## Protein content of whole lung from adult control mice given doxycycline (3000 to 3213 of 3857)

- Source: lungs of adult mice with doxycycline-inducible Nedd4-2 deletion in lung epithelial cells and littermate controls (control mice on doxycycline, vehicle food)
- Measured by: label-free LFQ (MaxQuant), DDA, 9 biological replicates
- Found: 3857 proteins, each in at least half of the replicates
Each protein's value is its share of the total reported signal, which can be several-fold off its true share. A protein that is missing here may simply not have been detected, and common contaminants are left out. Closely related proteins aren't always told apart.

Vacuolar protein sorting-associated protein 18 homolog (Vps18) [Q8R307]: 12 ppm; Filamin A-interacting protein 1-like (Filip1l) [Q6P6L0]: 12 ppm; Serine/threonine-protein kinase 25 (Stk25) [Q9Z2W1]: 12 ppm; Nucleolysin TIAR (Tial1) [P70318]: 12 ppm; Elongator complex protein 1 (Elp1) [Q7TT37]: 12 ppm; Cyclin-dependent kinase 6 (Cdk6) [Q64261]: 12 ppm, detected in 8 of 9; NADH dehydrogenase [ubiquinone] 1 beta subcomplex subunit 5, mitochondrial (Ndufb5) [Q9CQH3]: 12 ppm, detected in 8 of 9; Peptidyl-prolyl cis-trans isomerase FKBP9 (Fkbp9) [Q9Z247]: 11 ppm, detected in 6 of 9; E3 ubiquitin-protein ligase BRE1B (Rnf40) [Q3U319]: 11 ppm; Sorting nexin-4 (Snx4) [Q91YJ2]: 11 ppm, detected in 7 of 9; DISP complex protein LRCH3 (Lrch3) [Q8BVU0]: 11 ppm; CLIP-associating protein 1 (Clasp1) [Q80TV8]: 11 ppm, detected in 8 of 9; Phosphatidylinositol 4-kinase type 2-alpha (Pi4k2a) [Q2TBE6]: 11 ppm, detected in 7 of 9; Insulin-degrading enzyme (Ide) [Q9JHR7]: 11 ppm, detected in 8 of 9; Ras-related protein Rab-9A (Rab9a) [Q9R0M6]: 11 ppm; RNA cytosine C(5)-methyltransferase NSUN2 (Nsun2) [Q1HFZ0]: 11 ppm, detected in 8 of 9; Myosin-binding protein H-like (Mybphl) [Q5FW53]: 11 ppm; Hypoxanthine-guanine phosphoribosyltransferase (Hprt1) [P00493]: 11 ppm; CGG triplet repeat-binding protein 1 (Cggbp1) [Q8BHG9]: 11 ppm, detected in 8 of 9; Neudesin (Nenf) [Q9CQ45]: 11 ppm, detected in 7 of 9; Gamma-aminobutyric acid receptor-associated protein-like 2 (Gabarapl2) [P60521]: 11 ppm; Kinesin-like protein KIF13A (Kif13a) [Q9EQW7]: 11 ppm; Protein-arginine deiminase type-4 (Padi4) [Q9Z183]: 11 ppm; U6 snRNA-associated Sm-like protein LSm7 (Lsm7) [Q9CQQ8]: 11 ppm, detected in 6 of 9; Transcription elongation factor SPT4-B (Supt4h1b/Supt4h1a) [Q9Z199]: 11 ppm, detected in 7 of 9.
DnaJ homolog subfamily C member 10 (Dnajc10) [Q9DC23]: 11 ppm, detected in 8 of 9; WD repeat-containing protein 47 (Wdr47) [Q8CGF6]: 11 ppm; Tapasin-related protein (Tapbpl) [Q8VD31]: 11 ppm, detected in 8 of 9; Fatty acid-binding protein, heart (Fabp3) [P11404]: 11 ppm; Zinc finger CCCH domain-containing protein 14 (Zc3h14) [Q8BJ05]: 11 ppm, detected in 7 of 9; Ankyrin repeat domain-containing protein 40 (Ankrd40) [Q5SUE8]: 11 ppm, detected in 7 of 9; Transforming acidic coiled-coil-containing protein 2 (Tacc2) [Q9JJG0]: 11 ppm, detected in 8 of 9; Lipopolysaccharide-responsive and beige-like anchor protein (Lrba) [Q9ESE1]: 11 ppm; Ras-related protein Rab-3A (Rab3a) [P63011]: 11 ppm, detected in 8 of 9; Geranylgeranyl transferase type-2 subunit alpha (Rabggta) [Q9JHK4]: 11 ppm, detected in 8 of 9; Glycogen [starch] synthase, muscle (Gys1) [Q9Z1E4]: 11 ppm, detected in 8 of 9; SWI/SNF-related matrix-associated actin-dependent regulator of chromatin subfamily A member 4 (Smarca4) [Q3TKT4]: 11 ppm; N-acetylgalactosamine kinase (Galk2) [Q68FH4]: 11 ppm; Corticosteroid-binding globulin (Serpina6) [Q06770]: 11 ppm, detected in 6 of 9; Disks large homolog 3 (Dlg3) [P70175]: 11 ppm, detected in 8 of 9; RAB11-binding protein RELCH (Relch) [Q148V7]: 11 ppm; Arylamine N-acetyltransferase 2 (Nat2) [P50295]: 11 ppm; Diacylglycerol lipase-beta (Daglb) [Q91WC9]: 11 ppm, detected in 8 of 9; Ras-related protein Rab-4B (Rab4b) [Q91ZR1]: 11 ppm; Acyl-coenzyme A synthetase ACSM1, mitochondrial (Acsm1) [Q91VA0]: 11 ppm, detected in 8 of 9; Netrin-4 (Ntn4) [Q9JI33]: 11 ppm, detected in 8 of 9; Nucleoporin Nup37 (Nup37) [Q9CWU9]: 11 ppm; Myeloblastin (Prtn3) [Q61096]: 11 ppm, detected in 8 of 9; Coagulation factor V (F5) [O88783]: 11 ppm; Paired amphipathic helix protein Sin3a (Sin3a) [Q60520]: 11 ppm, detected in 8 of 9.
Zinc finger protein ZPR1 (Zpr1) [Q62384]: 11 ppm; NADH dehydrogenase [ubiquinone] 1 alpha subcomplex subunit 6 (Ndufa6) [Q9CQZ5]: 11 ppm; Rab GTPase-binding effector protein 1 (Rabep1) [O35551]: 11 ppm; H-2 class II histocompatibility antigen, E-Q beta chain (H2-Eb1) [P20040]: 11 ppm, detected in 8 of 9; Probable cytosolic iron-sulfur protein assembly protein CIAO1 (Ciao1) [Q99KN2]: 11 ppm, detected in 8 of 9; Plasminogen receptor (KT) (Plgrkt) [Q9D3P8]: 11 ppm, detected in 7 of 9; Polymerase delta-interacting protein 2 (Poldip2) [Q91VA6]: 11 ppm, detected in 7 of 9; Coagulation factor XII (F12) [Q80YC5]: 11 ppm, detected in 6 of 9; 5'-AMP-activated protein kinase subunit beta-1 (Prkab1/Prkab2) [Q9R078]: 11 ppm, detected in 8 of 9; Guanine nucleotide-binding protein G(i) subunit alpha-1 (Gnai1) [B2RSH2]: 11 ppm; Tubulin-specific chaperone D (Tbcd) [Q8BYA0]: 11 ppm, detected in 7 of 9; GA-binding protein alpha chain (Gabpa) [Q00422]: 11 ppm; Solute carrier family 2, facilitated glucose transporter member 3 (Slc2a3) [P32037]: 11 ppm, detected in 7 of 9; UDP-N-acetylglucosamine--peptide N-acetylglucosaminyltransferase 110 kDa subunit (Ogt) [Q8CGY8]: 11 ppm, detected in 8 of 9; E3 ubiquitin-protein ligase RNF213 (Rnf213) [E9Q555]: 11 ppm; Oxidation resistance protein 1 (Oxr1) [Q4KMM3]: 11 ppm; COP9 signalosome complex subunit 6 (Cops6) [O88545]: 11 ppm; Vacuolar protein sorting-associated protein 16 homolog (Vps16) [Q920Q4]: 11 ppm, detected in 7 of 9; Protocadherin Fat 3 (Fat3) [Q8BNA6]: 11 ppm, detected in 8 of 9; Peptide-N(4)-(N-acetyl-beta-glucosaminyl)asparagine amidase (Ngly1) [Q9JI78]: 11 ppm; Secretory carrier-associated membrane protein 4 (Scamp4) [Q9JKV5]: 11 ppm, detected in 8 of 9; Histone deacetylase 2 (Hdac2) [P70288]: 11 ppm; Peptidyl-prolyl cis-trans isomerase-like 4 (Ppil4) [Q9CXG3]: 11 ppm; Apoptosis-associated speck-like protein containing a CARD (Pycard) [Q9EPB4]: 11 ppm, detected in 7 of 9; Nucleolar and coiled-body phosphoprotein 1 (Nolc1) [E9Q5C9]: 11 ppm.
Arf-GAP with SH3 domain, ANK repeat and PH domain-containing protein 2 (Asap2) [Q7SIG6]: 11 ppm, detected in 7 of 9; Protein PRRC1 (Prrc1) [Q3UPH1]: 11 ppm, detected in 7 of 9; Vacuolar protein sorting-associated protein 26C (Vps26c) [O35075]: 11 ppm, detected in 8 of 9; Reticulocalbin-3 (Rcn3) [Q8BH97]: 11 ppm, detected in 7 of 9; Proline-rich protein 15-like protein (Prr15l) [Q8JZM2]: 11 ppm, detected in 7 of 9; Tubulin beta-6 chain (Tubb6) [Q922F4]: 11 ppm, detected in 8 of 9; Granzyme A (Gzma) [P11032]: 11 ppm, detected in 5 of 9; Low-density lipoprotein receptor-related protein 4 (Lrp4) [Q8VI56]: 11 ppm; Radial spoke head protein 4 homolog A (Rsph4a) [Q8BYM7]: 11 ppm, detected in 7 of 9; DNA repair protein complementing XP-C cells homolog (Xpc) [P51612]: 11 ppm, detected in 7 of 9; Craniofacial development protein 1 (Cfdp1) [O88271]: 11 ppm, detected in 8 of 9; Phosphatidylinositol-3,5-bisphosphate 3-phosphatase MTMR3 (Mtmr3) [Q8K296]: 11 ppm; Translational activator of cytochrome c oxidase 1 (Taco1) [Q8K0Z7]: 11 ppm, detected in 7 of 9; Phosducin-like protein (Pdcl) [Q9DBX2]: 11 ppm; Coiled-coil and C2 domain-containing protein 1A (Cc2d1a) [Q8K1A6]: 11 ppm; Aldehyde oxidase 1 (Aox1) [O54754]: 11 ppm; Caspase-6 (Casp6) [O08738]: 11 ppm; Small EDRK-rich factor 2 (Serf2/Serf1) [P84102]: 11 ppm, detected in 8 of 9; USP6 N-terminal-like protein (Usp6nl) [Q80XC3]: 11 ppm; Caspase-3 (Casp3) [P70677]: 11 ppm, detected in 8 of 9; E3 ubiquitin-protein ligase RBX1 (Rbx1) [P62878]: 10 ppm, detected in 7 of 9; Trafficking protein particle complex subunit 13 (Trappc13) [Q3TIR1]: 10 ppm, detected in 5 of 9; Porphobilinogen deaminase (Hmbs) [P22907]: 10 ppm; NF-kappa-B inhibitor-interacting Ras-like protein 2 (Nkiras2) [Q9CR56]: 10 ppm, detected in 8 of 9; Delta-1-pyrroline-5-carboxylate synthase (Aldh18a1) [Q9Z110]: 10 ppm.
Glutamine--fructose-6-phosphate aminotransferase [isomerizing] 1 (Gfpt1) [P47856]: 10 ppm, detected in 8 of 9; Zinc transporter ZIP4 (Slc39a4) [Q78IQ7]: 10 ppm, detected in 8 of 9; Ubiquitin-like modifier-activating enzyme 6 (Uba6) [Q8C7R4]: 10 ppm; EH domain-binding protein 1-like protein 1 (Ehbp1l1) [Q99MS7]: 10 ppm, detected in 6 of 9; Brefeldin A-inhibited guanine nucleotide-exchange protein 2 (Arfgef2) [A2A5R2]: 10 ppm, detected in 6 of 9; Cytochrome b-c1 complex subunit 9 (Uqcr10) [Q8R1I1]: 10 ppm, detected in 8 of 9; Protein FAM177A1 (Fam177a1) [Q8BR63]: 10 ppm, detected in 7 of 9; Mid1-interacting protein 1 (Mid1ip1) [Q9CQ20]: 10 ppm, detected in 8 of 9; Chitobiosyldiphosphodolichol beta-mannosyltransferase (Alg1) [Q921Q3]: 10 ppm, detected in 8 of 9; 26S proteasome non-ATPase regulatory subunit 5 (Psmd5) [Q8BJY1]: 10 ppm; Glutathione S-transferase LANCL1 (Lancl1) [O89112]: 10 ppm; Alpha-aminoadipic semialdehyde synthase, mitochondrial (Aass) [Q99K67]: 10 ppm, detected in 8 of 9; Kelch-like ECH-associated protein 1 (Keap1) [Q9Z2X8]: 10 ppm, detected in 8 of 9; Unconventional myosin-If (Myo1f) [P70248]: 10 ppm, detected in 7 of 9; Protein BUD31 homolog (Bud31) [Q6PGH1]: 10 ppm; PRA1 family protein 2 (Praf2) [Q9JIG8]: 10 ppm; Serine/arginine-rich splicing factor 9 (Srsf9) [Q9D0B0]: 10 ppm, detected in 8 of 9; Mitogen-activated protein kinase 12 (Mapk12) [O08911]: 10 ppm; Protein LSM12 (Lsm12) [Q9D0R8]: 10 ppm; UPF0598 protein C8orf82 homolog (Q8VE95): 10 ppm; Bifunctional coenzyme A synthase (Coasy) [Q9DBL7]: 10 ppm, detected in 7 of 9; C-terminal-binding protein 2 (Ctbp2) [P56546]: 10 ppm; Centromere/kinetochore protein zw10 homolog (Zw10) [O54692]: 10 ppm, detected in 8 of 9; Inositol-3-phosphate synthase 1 (Isyna1) [Q9JHU9]: 10 ppm; Casein kinase I isoform delta (Csnk1d) [Q9DC28]: 10 ppm.
Leucine-rich repeat and calponin homology domain-containing protein 4 (Lrch4) [Q921G6]: 10 ppm; Serine/threonine-protein phosphatase 6 regulatory subunit 1 (Ppp6r1) [Q7TSI3]: 10 ppm, detected in 8 of 9; Inactive rhomboid protein 2 (Rhbdf2) [Q80WQ6]: 10 ppm, detected in 6 of 9; Rab GTPase-activating protein 1-like (Rabgap1l) [A6H6A9]: 10 ppm; Large ribosomal subunit protein eL37 (Rpl37) [Q9D823]: 10 ppm, detected in 8 of 9; Uridine-cytidine kinase 1 (Uck1) [P52623]: 10 ppm, detected in 6 of 9; Ras-related protein Rab-23 (Rab23) [P35288]: 10 ppm; Forkhead box protein K1 (Foxk1) [P42128]: 10 ppm, detected in 7 of 9; Protein Wnt-3a (Wnt3a) [P27467]: 10 ppm; Pre-mRNA-splicing factor RBM22 (Rbm22) [Q8BHS3]: 10 ppm, detected in 8 of 9; Selenocysteine-specific elongation factor (Eefsec) [Q9JHW4]: 10 ppm, detected in 8 of 9; Protein unc-119 homolog B (Unc119b) [Q8C4B4]: 10 ppm, detected in 6 of 9; F-box only protein 22 (Fbxo22) [Q78JE5]: 10 ppm, detected in 5 of 9; Wings apart-like protein homolog (Wapl) [Q65Z40]: 10 ppm; Dephospho-CoA kinase domain-containing protein (Dcakd) [Q8BHC4]: 10 ppm; Solute carrier family 25 member 35 (Slc25a35) [Q5SWT3]: 10 ppm; Enolase-phosphatase E1 (Enoph1) [Q8BGB7]: 9.9 ppm; Pikachurin (Egflam) [Q4VBE4]: 9.9 ppm; Corrinoid adenosyltransferase MMAB (Mmab) [Q9D273]: 9.9 ppm; Ankyrin repeat domain-containing protein 17 (Ankrd17) [Q99NH0]: 9.9 ppm, detected in 8 of 9; Ras-related protein Rab-34 (Rab34) [Q64008]: 9.9 ppm, detected in 7 of 9; Hexokinase-2 (Hk2) [O08528]: 9.9 ppm; Protein adenylyltransferase SelO, mitochondrial (Selenoo) [Q9DBC0]: 9.9 ppm; WW domain-containing transcription regulator protein 1 (Wwtr1) [Q9EPK5]: 9.9 ppm, detected in 8 of 9; Reticulocalbin-2 (Rcn2) [Q8BP92]: 9.9 ppm, detected in 6 of 9.
Lys-63-specific deubiquitinase BRCC36 (Brcc3) [P46737]: 9.9 ppm, detected in 5 of 9; GTP-binding protein 4 (Gtpbp4) [Q99ME9]: 9.9 ppm, detected in 8 of 9; Synaptotagmin-like protein 4 (Sytl4) [Q9R0Q1]: 9.9 ppm, detected in 5 of 9; Transmembrane emp24 domain-containing protein 5 (Tmed5) [Q9CXE7]: 9.9 ppm, detected in 7 of 9; 2',5'-phosphodiesterase 12 (Pde12) [Q3TIU4]: 9.9 ppm, detected in 7 of 9; Dystrobrevin beta (Dtnb) [O70585]: 9.9 ppm, detected in 6 of 9; Tyrosine-protein phosphatase non-receptor type 14 (Ptpn14) [Q62130]: 9.9 ppm, detected in 8 of 9; Transmembrane emp24 domain-containing protein 2 (Tmed2) [Q9R0Q3]: 9.9 ppm, detected in 8 of 9; Protein NDRG2 (Ndrg2) [Q9QYG0]: 9.8 ppm, detected in 7 of 9; CB1 cannabinoid receptor-interacting protein 1 (Cnrip1) [Q5M8N0]: 9.8 ppm, detected in 7 of 9; Lysophospholipase D GDPD1 (Gdpd1) [Q9CRY7]: 9.8 ppm, detected in 5 of 9; Beta-adrenergic receptor kinase 1 (Grk2) [Q99MK8]: 9.7 ppm; Cell adhesion molecule CEACAM1 (Ceacam1/Ceacam2) [P31809]: 9.7 ppm, detected in 6 of 9; Mth938 domain-containing protein (Aamdc) [Q8R0P4]: 9.7 ppm, detected in 6 of 9; TBC1 domain family member 4 (Tbc1d4) [Q8BYJ6]: 9.7 ppm, detected in 8 of 9; Nuclear factor 1 A-type (Nfia) [Q02780]: 9.7 ppm, detected in 6 of 9; Sphingomyelin phosphodiesterase 2 (Smpd2) [O70572]: 9.7 ppm, detected in 7 of 9; Maspardin (Spg21) [Q9CQC8]: 9.7 ppm, detected in 8 of 9; Ran-binding protein 9 (Ranbp9) [P69566]: 9.7 ppm, detected in 8 of 9; Protein OS-9 (Os9) [Q8K2C7]: 9.6 ppm; Signal recognition particle subunit SRP54 (Srp54) [P14576]: 9.6 ppm, detected in 6 of 9; Mitochondrial potassium channel (Ccdc51) [Q3URS9]: 9.6 ppm; PTB-containing, cubilin and LRP1-interacting protein (Pid1) [Q3UBG2]: 9.6 ppm, detected in 6 of 9; Annexin A8 (Anxa8) [O35640]: 9.6 ppm; Exocyst complex component 1 (Exoc1) [Q8R3S6]: 9.6 ppm, detected in 7 of 9.
Cytosolic Fe-S cluster assembly factor NUBP2 (Nubp2) [Q9R061]: 9.6 ppm; Exosome complex component MTR3 (Exosc6) [Q8BTW3]: 9.6 ppm, detected in 6 of 9; Complement component C8 beta chain (C8b) [Q8BH35]: 9.6 ppm, detected in 5 of 9; Alpha-1-syntrophin (Snta1) [Q61234]: 9.5 ppm; Upstream-binding protein 1 (Ubp1) [Q811S7]: 9.5 ppm, detected in 5 of 9; Nuclear pore complex protein Nup133 (Nup133) [Q8R0G9]: 9.5 ppm, detected in 6 of 9; Cyclin-dependent kinase 4 (Cdk4) [P30285]: 9.5 ppm, detected in 8 of 9; Ubiquitin carboxyl-terminal hydrolase 4 (Usp4) [P35123]: 9.5 ppm, detected in 7 of 9; Immunoglobulin kappa chain variable 9-120 (Igkv9-120) [P01639]: 9.5 ppm; Vitamin K-dependent gamma-carboxylase (Ggcx) [Q9QYC7]: 9.5 ppm, detected in 8 of 9; Elongation factor G, mitochondrial (Gfm1) [Q8K0D5]: 9.5 ppm, detected in 8 of 9; Epidermal growth factor receptor kinase substrate 8 (Eps8) [Q08509]: 9.5 ppm, detected in 8 of 9; DnaJ homolog subfamily C member 9 (Dnajc9) [Q91WN1]: 9.4 ppm, detected in 8 of 9; Protein VAC14 homolog (Vac14) [Q80WQ2]: 9.4 ppm; Ig kappa chain V-V region L6 (P01638): 9.4 ppm, detected in 6 of 9; Ubiquitin-like protein 4A (Ubl4a) [P21126]: 9.4 ppm, detected in 6 of 9; 26S proteasome non-ATPase regulatory subunit 10 (Psmd10) [Q9Z2X2]: 9.4 ppm, detected in 8 of 9; Perilipin-2 (Plin2) [P43883]: 9.4 ppm, detected in 7 of 9; Amyloid beta precursor like protein 2 (Aplp2) [Q06335]: 9.4 ppm, detected in 8 of 9; Zinc finger Ran-binding domain-containing protein 2 (Zranb2) [Q9R020]: 9.4 ppm, detected in 6 of 9; Leupaxin (Lpxn) [Q99N69]: 9.4 ppm, detected in 8 of 9; DNA-directed RNA polymerase II subunit RPB9 (Polr2i) [P60898]: 9.4 ppm; MLV-related proviral Env polyprotein (P10404): 9.4 ppm, detected in 7 of 9; Inhibitor of nuclear factor kappa-B kinase subunit beta (Ikbkb) [O88351]: 9.3 ppm, detected in 6 of 9; Nuclear factor NF-kappa-B p100 subunit (Nfkb2) [Q9WTK5]: 9.3 ppm, detected in 7 of 9.
DDB1- and CUL4-associated factor 8 (Dcaf8) [Q8N7N5]: 9.3 ppm, detected in 8 of 9; Protein farnesyltransferase subunit beta (Fntb) [Q8K2I1]: 9.3 ppm, detected in 7 of 9; Sideroflexin-2 (Sfxn2) [Q925N2]: 9.3 ppm; Death-associated protein 1 (Dap) [Q91XC8]: 9.3 ppm, detected in 5 of 9; Protein odr-4 homolog (Odr4) [Q4PJX1]: 9.2 ppm; Acyl-protein thioesterase 1 (Lypla1) [P97823]: 9.2 ppm, detected in 8 of 9; Mitochondrial glutamate carrier 1 (Slc25a22/Slc25a18) [Q9D6M3]: 9.2 ppm, detected in 8 of 9; E3 ubiquitin-protein ligase HECTD3 (Hectd3) [Q3U487]: 9.2 ppm, detected in 8 of 9; Peptidyl-prolyl cis-trans isomerase FKBP10 (Fkbp10) [Q61576]: 9.2 ppm, detected in 6 of 9; Trans-L-3-hydroxyproline dehydratase (L3hypdh) [Q9CXA2]: 9.2 ppm, detected in 7 of 9; Proton-coupled zinc antiporter SLC30A1 (Slc30a1) [Q60738]: 9.2 ppm, detected in 8 of 9; Piezo-type mechanosensitive ion channel component 1 (Piezo1) [E2JF22]: 9.2 ppm; Polycystin-2 (Pkd2) [O35245]: 9.2 ppm, detected in 6 of 9; Rho GTPase-activating protein 18 (Arhgap18) [Q8K0Q5]: 9.2 ppm.